TG 16:1_12:0_14:0

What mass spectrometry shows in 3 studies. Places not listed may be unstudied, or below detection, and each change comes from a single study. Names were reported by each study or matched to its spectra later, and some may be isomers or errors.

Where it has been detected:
- MIA PaCa-2 cells (Homo sapiens): 1 study
- adipocyte spheroids (Homo sapiens): 1 study

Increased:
- 3 days after induction of differentiation vs preadipocytes — primary human subcutaneous white preadipocytes expanded in culture and differentiated into adipocytes — 5.6-fold (n=3)